Title: Chlamydomonas reinhardtii Uncharacterized protein (CHLRE_01g027150v5)

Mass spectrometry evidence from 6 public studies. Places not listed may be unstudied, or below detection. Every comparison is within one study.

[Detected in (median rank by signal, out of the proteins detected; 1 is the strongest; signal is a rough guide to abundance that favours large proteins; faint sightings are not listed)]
- cultured cells  #2600 of 6200 (4 studies, 1700 to 4600)

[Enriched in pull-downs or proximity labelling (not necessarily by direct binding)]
- anti-HA pull-downs from Chlamydomonas reinhardtii cells | HA-tagged uL5 pull-down (chloramphenicol) vs untagged control pull-down | 12× (n=3)
- anti-HA pull-downs from Chlamydomonas reinhardtii cells | HA-tagged uS3 pull-down (chloramphenicol) vs wild-type untagged control pull-down | quantified only in uS3 chloramphenicol (n=3)
- anti-HA pull-downs of plastid ribosomes (uL5c-HA) from Chlamydomonas reinhardtii CC-1690 cells vs anti-HA pull-downs from Chlamydomonas reinhardtii CC-1690 cells without HA-tagged protein | uL5c-HA pull-down vs untagged control, both at 25 °C | quantified only in L5-HA 25C (n=3)
- anti-HA pull-downs of plastid ribosomes (uL5c-HA) from Chlamydomonas reinhardtii CC-1690 cells vs anti-HA pull-downs from Chlamydomonas reinhardtii CC-1690 cells without HA-tagged protein | uL5c-HA pull-down vs untagged control, both after 15 min at 40 °C | quantified only in L5-HA 15 min heat (n=3)
- anti-HA pull-downs of plastid ribosomes (uL5c-HA) from Chlamydomonas reinhardtii CC-1690 cells vs anti-HA pull-downs from Chlamydomonas reinhardtii CC-1690 cells without HA-tagged protein | uL5c-HA pull-down vs untagged control, both after 180 min at 40 °C | quantified only in L5-HA 180 min heat (n=3)